Glutathione synthetase (Gss) in Cricetulus griseus

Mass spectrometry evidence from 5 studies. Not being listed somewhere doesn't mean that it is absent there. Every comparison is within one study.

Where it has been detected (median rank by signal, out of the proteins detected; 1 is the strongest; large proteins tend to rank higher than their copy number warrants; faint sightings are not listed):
• CHO-K1 cells  #280 of 3700 (4 studies, 220 to 340)
• CHO-K1GS cells  #1400 of 4700 (1 study)

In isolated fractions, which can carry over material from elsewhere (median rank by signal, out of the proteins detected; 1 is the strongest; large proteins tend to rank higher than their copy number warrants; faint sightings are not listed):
• CHO cells, culture medium  #140 of 1400 (1 study)

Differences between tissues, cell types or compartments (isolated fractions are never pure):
• small extracellular vesicles vs microvesicles, late death phase — Cricetulus griseus CHO-K1 cells — quantified only in MV late death (n=2)
• small extracellular vesicles vs soluble host cell protein, late death phase — Cricetulus griseus CHO-K1 cells — quantified only in HCP late death (n=2)